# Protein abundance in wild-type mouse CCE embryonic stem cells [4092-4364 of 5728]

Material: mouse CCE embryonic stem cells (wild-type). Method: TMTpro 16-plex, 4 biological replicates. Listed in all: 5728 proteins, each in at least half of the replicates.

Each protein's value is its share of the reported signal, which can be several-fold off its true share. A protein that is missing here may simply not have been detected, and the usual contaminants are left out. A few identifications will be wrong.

Rank	Gene	Accession	Protein	Share (ppm)
4092	Haus7	Q8BKT8	HAUS augmin-like complex subunit 7	7.9
4093	Gpatch1	Q9DBM1	G patch domain-containing protein 1	7.9
4094	Eif1ad	Q3THJ3	Probable RNA-binding protein EIF1AD	7.9
4095	Spint2	Q9WU03	Kunitz-type protease inhibitor 2	7.9
4096	Tent2	Q91YI6	Poly(A) RNA polymerase GLD2	7.9
4097	Htra2	Q9JIY5	Serine protease HTRA2, mitochondrial	7.8
4098	Nfkbib	Q60778	NF-kappa-B inhibitor beta	7.8
4099	Emc6	Q9CQW0	ER membrane protein complex subunit 6	7.8
4100	Smg7	Q5RJH6	Nonsense-mediated mRNA decay factor SMG7	7.8
4101	Sall3	Q62255	Sal-like protein 3	7.8
4102	Pex10	B1AUE5	Peroxisome biogenesis factor 10	7.8
4103	Bltp2	Q5SYL3	Bridge-like lipid transfer protein family member 2	7.8
4104	Znf609	Q8BZ47	Zinc finger protein 609	7.8
4105	Lsm8	Q6ZWM4	U6 snRNA-associated Sm-like protein LSm8	7.8
4106	Hus1	Q8BQY8	Checkpoint protein HUS1	7.8
4107	Q8BGC1	Q8BGC1	UPF0489 protein C5orf22 homolog	7.7
4108	Tox4	Q8BU11	TOX high mobility group box family member 4	7.7
4109	Flcn	Q8QZS3	Folliculin	7.7
4110	Coq9	Q8K1Z0	Ubiquinone biosynthesis protein COQ9, mitochondrial	7.7
4111	Sox13	Q04891	Transcription factor SOX-13	7.7
4112	Myo5a	Q99104	Unconventional myosin-Va	7.7
4113	Rcl1	Q9JJT0	RNA 3'-terminal phosphate cyclase-like protein	7.7
4114	Senp6	Q6P7W0	Sentrin-specific protease 6	7.7
4115	Nol11	Q8BJW5	Nucleolar protein 11	7.7
4116	Chm	Q9QXG2	Rab proteins geranylgeranyltransferase component A 1	7.7
4117	Arpp19	P56212	cAMP-regulated phosphoprotein 19	7.7
4118	Ppfia2	Q8BSS9	Liprin-alpha-2	7.7
4119	Gpr107	Q8BUV8	Protein GPR107	7.7
4120	Cpsf4	Q8BQZ5	Cleavage and polyadenylation specificity factor subunit 4	7.7
4121	Stk26	Q99JT2	Serine/threonine-protein kinase 26	7.7
4122	Apc	Q61315	Adenomatous polyposis coli protein	7.7
4123	Isoc1	Q91V64	Isochorismatase domain-containing protein 1	7.7
4124	Pnpla8	Q8K1N1	Calcium-independent phospholipase A2-gamma	7.7
4125	Oxr1	Q4KMM3	Oxidation resistance protein 1	7.7
4126	Nifk	Q91VE6	MKI67 FHA domain-interacting nucleolar phosphoprotein	7.7
4127	Tcl1a	P56280	T-cell leukemia/lymphoma protein 1A	7.6
4128	Dph5	Q9CWQ0	Diphthine methyl ester synthase	7.6
4129	Pi4ka	E9Q3L2	Phosphatidylinositol 4-kinase alpha	7.6
4130	Pggt1b	Q8BUY9	Geranylgeranyl transferase type-1 subunit beta	7.6
4131	Men1	O88559	Menin	7.6
4132	Golt1b	Q9CR60	Vesicle transport protein GOT1B	7.6
4133	Fig4	Q91WF7	Polyphosphoinositide phosphatase	7.6
4134	Memo1	Q91VH6	Protein MEMO1	7.6
4135	Rpf1	Q7TND5	Ribosome production factor 1	7.6
4136	Them6	Q80ZW2	Protein THEM6	7.6
4137	Rere	Q80TZ9	Arginine-glutamic acid dipeptide repeats protein	7.6
4138	Mettl2	Q8BMK1	tRNA N(3)-cytidine methyltransferase METTL2	7.6
4139	Acsl1	P41216	Long-chain-fatty-acid--CoA ligase 1	7.6
4140	Nt5dc1	Q8C5P5	5'-nucleotidase domain-containing protein 1	7.6
4141	Thnsl1	Q8BH55	Threonine synthase-like 1	7.5
4142	Diablo	Q9JIQ3	Diablo IAP-binding mitochondrial protein	7.5
4143	Q9CYI0	Q9CYI0	Protein Njmu-R1	7.5
4144	Dus2	Q9D7B1	tRNA-dihydrouridine(20) synthase [NAD(P)+]-like	7.5
4145	Coa3	Q9D2R6	Cytochrome c oxidase assembly factor 3 homolog, mitochondrial	7.5
4146	Ncor2	Q9WU42	Nuclear receptor corepressor 2	7.5
4147	Akr1e2	Q9DCT1	1,5-anhydro-D-fructose reductase	7.5
4148	Proser1	Q5PRE5	Proline and serine-rich protein 1	7.5
4149	Coq4	Q8BGB8	Ubiquinone biosynthesis protein COQ4 homolog, mitochondrial	7.5
4150	F11r	O88792	Junctional adhesion molecule A	7.5
4151	Vps33a	Q9D2N9	Vacuolar protein sorting-associated protein 33A	7.5
4152	Fndc3a	Q8BX90	Fibronectin type-III domain-containing protein 3A	7.5
4153	Orc5	Q9WUV0	Origin recognition complex subunit 5	7.5
4154	Strip1	Q8C079	Striatin-interacting protein 1	7.5
4155	Prkrip1	Q9CWV6	PRKR-interacting protein 1	7.5
4156	Edrf1	Q6GQV7	Erythroid differentiation-related factor 1	7.5
4157	Arl15	Q8BGR6	ADP-ribosylation factor-like protein 15	7.4
4158	Dgkh	D3YXJ0	Diacylglycerol kinase eta	7.4
4159	Dock5	B2RY04	Dedicator of cytokinesis protein 5	7.4
4160	Cdc42ep4	Q9JM96	Cdc42 effector protein 4	7.4
4161	Tbc1d10a	P58802	TBC1 domain family member 10A	7.4
4162	Cxadr	P97792	Coxsackievirus and adenovirus receptor homolog	7.4
4163	Rabif	Q91X96	Guanine nucleotide exchange factor MSS4	7.4
4164	Wdr37	Q8CBE3	WD repeat-containing protein 37	7.4
4165	Nopchap1	Q9CX66	NOP protein chaperone 1	7.4
4166	Ppp3ca	P63328	Protein phosphatase 3 catalytic subunit alpha	7.4
4167	Rsl24d1	Q99L28	Probable ribosome biogenesis protein RLP24	7.4
4168	Cuedc2	Q9CXX9	CUE domain-containing protein 2	7.4
4169	Vipas39	Q8BGQ1	Spermatogenesis-defective protein 39 homolog	7.4
4170	Dynlrb1	P62627	Dynein light chain roadblock-type 1	7.4
4171	Robo1	O89026	Roundabout homolog 1	7.4
4172	Surf2	P09926	Surfeit locus protein 2	7.4
4173	Rlim	Q9WTV7	E3 ubiquitin-protein ligase RLIM	7.4
4174	Zmym3	Q9JLM4	Zinc finger MYM-type protein 3	7.3
4175	Arrb2	Q91YI4	Beta-arrestin-2	7.3
4176	Aup1	P70295	Lipid droplet-regulating VLDL assembly factor AUP1	7.3
4177	Fem1b	Q9Z2G0	Protein fem-1 homolog B	7.3
4178	Pmf1	Q9CPV5	Polyamine-modulated factor 1	7.3
4179	Gigyf1	Q99MR1	GRB10-interacting GYF protein 1	7.3
4180	Gde1	Q9JL56	Glycerophosphodiester phosphodiesterase 1	7.3
4181	Foxk1	P42128	Forkhead box protein K1	7.3
4182	Nfrkb	Q6PIJ4	Nuclear factor related to kappa-B-binding protein	7.3
4183	Fbxo6	Q9QZN4	F-box only protein 6	7.3
4184	Trim27	Q62158	Zinc finger protein RFP	7.2
4185	Nme7	Q9QXL8	Nucleoside diphosphate kinase homolog 7	7.2
4186	Acacb	E9Q4Z2	Acetyl-CoA carboxylase 2	7.2
4187	Sh3bp5l	Q99LH9	SH3 domain-binding protein 5-like	7.2
4188	Creld1	Q91XD7	Protein disulfide isomerase Creld1	7.2
4189	Syf2	Q9D198	Pre-mRNA-splicing factor SYF2	7.2
4190	Nes	Q6P5H2	Nestin	7.2
4191	Pitpnc1	Q8K4R4	Cytoplasmic phosphatidylinositol transfer protein 1	7.2
4192	Arhgap23	Q69ZH9	Rho GTPase-activating protein 23	7.2
4193	Dtd1	Q9DD18	D-aminoacyl-tRNA deacylase 1	7.2
4194	Bet1l	O35153	BET1-like protein	7.2
4195	Myh7b	A2AQP0	Myosin-7B	7.2
4196	Pafah2	Q8VDG7	Platelet-activating factor acetylhydrolase 2, cytoplasmic	7.2
4197	Fdxr	Q61578	NADPH:adrenodoxin oxidoreductase, mitochondrial	7.1
4198	Cdca3	Q99M54	Cell division cycle-associated protein 3	7.1
4199	Mtf2	Q02395	Metal-response element-binding transcription factor 2	7.1
4200	Basp1	Q91XV3	Brain acid soluble protein 1	7.1
4201	Ccnt2	Q7TQK0	Cyclin-T2	7.1
4202	Sik3	Q6P4S6	Serine/threonine-protein kinase SIK3	7.1
4203	Tmf1	B9EKI3	TATA element modulatory factor	7.1
4204	Mtg1	Q8R2R6	Mitochondrial ribosome-associated GTPase 1	7.1
4205	Hexim2	Q3TVI4	Protein HEXIM2	7.1
4206	Knl1	Q66JQ7	Outer kinetochore KNL1 complex subunit KNL1	7.1
4207	Igsf8	Q8R366	Immunoglobulin superfamily member 8	7.1
4208	Adam10	O35598	Disintegrin and metalloproteinase domain-containing protein 10	7.1
4209	Utp23	Q9CX11	rRNA-processing protein UTP23 homolog	7
4210	Zmiz2	Q8CIE2	Zinc finger MIZ domain-containing protein 2	7
4211	Med22	Q62276	Mediator of RNA polymerase II transcription subunit 22	7
4212	Pisd	Q8BSF4	Phosphatidylserine decarboxylase proenzyme, mitochondrial	7
4213	Agpat2	Q8K3K7	1-acyl-sn-glycerol-3-phosphate acyltransferase beta	7
4214	Preb	Q9WUQ2	Guanine nucleotide-exchange factor SEC12	7
4215	Ranbp17	Q99NF8	Ran-binding protein 17	7
4216	Drosha	Q5HZJ0	Ribonuclease 3	7
4217	Terf2	O35144	Telomeric repeat-binding factor 2	7
4218	Rdh13	Q8CEE7	Retinol dehydrogenase 13	7
4219	Slc38a2	Q8CFE6	Sodium-coupled neutral amino acid symporter 2	7
4220	Zfand1	Q8BFR6	AN1-type zinc finger protein 1	6.9
4221	Nynrin	Q5DTZ0	Protein NYNRIN	6.9
4222	Depdc7	Q91WS7	DEP domain-containing protein 7	6.9
4223	Nsmce1	Q9D720	Non-structural maintenance of chromosomes element 1 homolog	6.9
4224	Gatd1	Q8BFQ8	Glutamine amidotransferase-like class 1 domain-containing protein 1	6.9
4225	Hsf2bp	Q9D4G2	Heat shock factor 2-binding protein	6.9
4226	Baz1b	Q9Z277	Tyrosine-protein kinase BAZ1B	6.9
4227	Brms1l	Q3U1T3	Breast cancer metastasis-suppressor 1-like protein	6.9
4228	Atf7	Q8R0S1	Cyclic AMP-dependent transcription factor ATF-7	6.9
4229	Acyp2	P56375	Acylphosphatase-2	6.9
4230	Mcm10	Q0VBD2	Protein MCM10 homolog	6.9
4231	Zscan4f	Q3URS2	Zinc finger and SCAN domain containing protein 4F	6.9
4232	Cyth2	P63034	Cytohesin-2	6.9
4233	Lifr	P42703	Leukemia inhibitory factor receptor	6.9
4234	L2hgdh	Q91YP0	L-2-hydroxyglutarate dehydrogenase, mitochondrial	6.9
4235	Minpp1	Q9Z2L6	Multiple inositol polyphosphate phosphatase 1	6.9
4236	Gabpb2	P81069	GA-binding protein subunit beta-2	6.9
4237	Map3k7	Q62073	Mitogen-activated protein kinase kinase kinase 7	6.9
4238	Sun2	Q8BJS4	SUN domain-containing protein 2	6.8
4239	Tmem19	Q91W52	Transmembrane protein 19	6.8
4240	Pacs1	Q8K212	Phosphofurin acidic cluster sorting protein 1	6.8
4241	Znf593	Q9DB42	Zinc finger protein 593	6.8
4242	Tsc22d1	P62500	TSC22 domain family protein 1	6.8
4243	Steep1	Q8VDP2	STING ER exit protein	6.8
4244	Ap1g2	O88512	AP-1 complex subunit gamma-like 2	6.8
4245	Wdr44	Q6NVE8	WD repeat-containing protein 44	6.8
4246	Utp4	Q8R2N2	U3 small nucleolar RNA-associated protein 4 homolog	6.8
4247	Msh3	P13705	DNA mismatch repair protein Msh3	6.8
4248	Tbk1	Q9WUN2	Serine/threonine-protein kinase TBK1	6.8
4249	Spin1	Q61142	Spindlin-1	6.8
4250	Nit1	Q8VDK1	Deaminated glutathione amidase	6.7
4251	Fam118b	Q8C569	Protein FAM118B	6.7
4252	Emc4	Q9CZX9	ER membrane protein complex subunit 4	6.7
4253	Q922M7	Q922M7	Ashwin	6.7
4254	Hira	Q61666	Protein HIRA	6.7
4255	Epcam	Q99JW5	Epithelial cell adhesion molecule	6.7
4256	Commd9	Q8K2Q0	COMM domain-containing protein 9	6.7
4257	Exoc2	Q9D4H1	Exocyst complex component 2	6.7
4258	Sh3d19	Q91X43	SH3 domain-containing protein 19	6.7
4259	Ogfod1	Q3U0K8	Prolyl 3-hydroxylase OGFOD1	6.7
4260	Grb7	Q03160	Growth factor receptor-bound protein 7	6.7
4261	Lactb	Q9EP89	Serine beta-lactamase-like protein LACTB, mitochondrial	6.7
4262	Kcmf1	Q80UY2	E3 ubiquitin-protein ligase KCMF1	6.6
4263	Phkb	Q7TSH2	Phosphorylase b kinase regulatory subunit beta	6.6
4264	Pus3	Q9JI38	tRNA pseudouridine(38/39) synthase	6.6
4265	Ceacam1	P31809	Cell adhesion molecule CEACAM1	6.6
4266	Ddx11	Q6AXC6	ATP-dependent DNA helicase DDX11	6.6
4267	Syk	P48025	Tyrosine-protein kinase SYK	6.6
4268	Man2b1	O09159	Lysosomal alpha-mannosidase	6.6
4269	Polr1f	Q78WZ7	DNA-directed RNA polymerase I subunit RPA43	6.6
4270	Ints7	Q7TQK1	Integrator complex subunit 7	6.6
4271	Hspa13	Q8BM72	Heat shock 70 kDa protein 13	6.6
4272	Trim26	Q99PN3	Tripartite motif-containing protein 26	6.6
4273	Ubac1	Q8VDI7	Ubiquitin-associated domain-containing protein 1	6.6
4274	Mrpl55	Q9CZ83	Large ribosomal subunit protein mL55	6.6
4275	Lmtk2	Q3TYD6	Serine/threonine-protein kinase LMTK2	6.6
4276	Psmb10	O35955	Proteasome subunit beta type-10	6.6
4277	Zcchc3	Q8BPK2	Zinc finger CCHC domain-containing protein 3	6.6
4278	Exoc5	Q3TPX4	Exocyst complex component 5	6.6
4279	Synj1	Q8CHC4	Synaptojanin-1	6.6
4280	Gdpgp1	Q3TLS3	GDP-D-glucose phosphorylase 1	6.6
4281	Wfs1	P56695	Wolframin	6.5
4282	Rtkn2	Q14B46	Rhotekin-2	6.5
4283	Tmem230	Q8CIB6	Transmembrane protein 230	6.5
4284	Ccnk	O88874	Cyclin-K	6.5
4285	Mrpl18	Q9CQL5	Large ribosomal subunit protein uL18m	6.5
4286	Parl	Q5XJY4	Presenilin-associated rhomboid-like protein, mitochondrial	6.5
4287	Atg101	Q9D8Z6	Autophagy-related protein 101	6.5
4288	Ankrd54	Q91WK7	Ankyrin repeat domain-containing protein 54	6.5
4289	Bpnt2	Q80V26	Golgi-resident adenosine 3',5'-bisphosphate 3'-phosphatase	6.5
4290	Ccny	Q8BGU5	Cyclin-Y	6.5
4291	Vps18	Q8R307	Vacuolar protein sorting-associated protein 18 homolog	6.5
4292	Hemk2	Q6SKR2	Methyltransferase HEMK2	6.5
4293	Abcg2	Q7TMS5	Broad substrate specificity ATP-binding cassette transporter ABCG2	6.5
4294	Dnajb4	Q9D832	DnaJ homolog subfamily B member 4	6.5
4295	Akap10	O88845	A-kinase anchor protein 10, mitochondrial	6.5
4296	Mgme1	Q9CXC3	Mitochondrial genome maintenance exonuclease 1	6.5
4297	Mthfr	Q9WU20	Methylenetetrahydrofolate reductase (NADPH)	6.5
4298	Fam20b	Q8VCS3	Glycosaminoglycan xylosylkinase	6.5
4299	Ubap1	Q8BH48	Ubiquitin-associated protein 1	6.5
4300	Eya3	P97480	Protein phosphatase EYA3	6.4
4301	Mrtfb	P59759	Myocardin-related transcription factor B	6.4
4302	Nrde2	Q80XC6	Nuclear exosome regulator NRDE2	6.4
4303	Ei24	Q61070	Etoposide-induced protein 2.4	6.4
4304	Iqcj-Schip1	A0A088MLT8	IQCJ-SCHIP1 readthrough transcript protein	6.4
4305	Q5XFZ0	Q5XFZ0	UPF0711 protein C18orf21 homolog	6.4
4306	Opa3	Q505D7	Optic atrophy 3 protein homolog	6.4
4307	Foxred1	Q3TQB2	FAD-dependent oxidoreductase domain-containing protein 1	6.4
4308	Homer3	Q99JP6	Homer protein homolog 3	6.4
4309	Yipf3	Q3UDR8	Protein YIPF3	6.4
4310	Prkcd	P28867	Protein kinase C delta type	6.4
4311	Rnf7	Q9WTZ1	RING-box protein 2	6.4
4312	Synrg	Q5SV85	Synergin gamma	6.4
4313	Atp11b	Q6DFW5	Phospholipid-transporting ATPase IF	6.4
4314	Mrpl53	Q9D1H8	Large ribosomal subunit protein mL53	6.4
4315	Dclk2	Q6PGN3	Serine/threonine-protein kinase DCLK2	6.4
4316	Mpv17	P19258	Mitochondrial inner membrane protein Mpv17	6.4
4317	Nelfa	Q8BG30	Negative elongation factor A	6.4
4318	Ivd	Q9JHI5	Isovaleryl-CoA dehydrogenase, mitochondrial	6.4
4319	Lrba	Q9ESE1	Lipopolysaccharide-responsive and beige-like anchor protein	6.3
4320	Comtd1	Q8BIG7	Catechol O-methyltransferase domain-containing protein 1	6.3
4321	Gsn	P13020	Gelsolin	6.3
4322	Noa1	Q9JJG9	Nitric oxide-associated protein 1	6.3
4323	Pex3	Q9QXY9	Peroxisomal biogenesis factor 3	6.3
4324	Mtpn	P62774	Myotrophin	6.3
4325	Rreb1	Q3UH06	Ras-responsive element-binding protein 1	6.3
4326	Mysm1	Q69Z66	Deubiquitinase MYSM1	6.3
4327	Aldh1l2	Q8K009	Mitochondrial 10-formyltetrahydrofolate dehydrogenase	6.3
4328	Rnf126	Q91YL2	E3 ubiquitin-protein ligase RNF126	6.3
4329	Ppp3cb	P48453	Serine/threonine-protein phosphatase 2B catalytic subunit beta isoform	6.3
4330	Polr1g	Q76KJ5	DNA-directed RNA polymerase I subunit RPA34	6.3
4331	Os9	Q8K2C7	Protein OS-9	6.3
4332	Rpp25	Q91WE3	Ribonuclease P protein subunit p25	6.2
4333	Ung	P97931	Uracil-DNA glycosylase	6.2
4334	Psen1	P49769	Presenilin-1	6.2
4335	Mindy3	Q9CV28	Ubiquitin carboxyl-terminal hydrolase MINDY-3	6.2
4336	Clcn3	P51791	H(+)/Cl(-) exchange transporter 3	6.2
4337	Adgrl1	Q80TR1	Adhesion G protein-coupled receptor L1	6.2
4338	Gmpr	Q9DCZ1	GMP reductase 1	6.2
4339	Samd1	D3YXK1	Sterile alpha motif domain-containing protein 1	6.2
4340	Znf706	Q9D115	Zinc finger protein 706	6.2
4341	Tsc22d4	Q9EQN3	TSC22 domain family protein 4	6.2
4342	Ttc19	Q8CC21	Tetratricopeptide repeat protein 19, mitochondrial	6.2
4343	Ints10	Q8K2A7	Integrator complex subunit 10	6.2
4344	Vps50	Q8CI71	Syndetin	6.2
4345	Abhd6	Q8R2Y0	Monoacylglycerol lipase ABHD6	6.2
4346	Gaa	P70699	Lysosomal alpha-glucosidase	6.2
4347	Atp6ap2	Q9CYN9	Renin receptor	6.2
4348	Reep4	Q8K072	Receptor expression-enhancing protein 4	6.1
4349	Ift80	Q8K057	Intraflagellar transport protein 80 homolog	6.1
4350	Trmt13	Q8BYH3	tRNA:m(4)X modification enzyme TRM13 homolog	6.1
4351	Ddx52	Q8K301	Probable ATP-dependent RNA helicase DDX52	6.1
4352	Kctd10	Q922M3	BTB/POZ domain-containing adapter for CUL3-mediated RhoA degradation protein 3	6.1
4353	Mis12	Q9CY25	Protein MIS12 homolog	6.1
4354	Dnd1	Q6VY05	Dead end protein homolog 1	6.1
4355	Bcl3	Q9Z2F6	B-cell lymphoma 3 protein homolog	6.1
4356	Bst2	Q8R2Q8	Bone marrow stromal antigen 2	6.1
4357	Klf4	Q60793	Krueppel-like factor 4	6.1
4358	Rnf185	Q91YT2	E3 ubiquitin-protein ligase RNF185	6.1
4359	Dtx2	Q8R3P2	Probable E3 ubiquitin-protein ligase DTX2	6.1
4360	Etnk1	Q9D4V0	Ethanolamine kinase 1	6.1
4361	Ears2	Q9CXJ1	Nondiscriminating glutamyl-tRNA synthetase EARS2, mitochondrial	6
4362	Pou2f1	P25425	POU domain, class 2, transcription factor 1	6
4363	Rcbtb1	Q6NXM2	RCC1 and BTB domain-containing protein 1	6
4364	Rnf25	Q9QZR0	E3 ubiquitin-protein ligase RNF25	6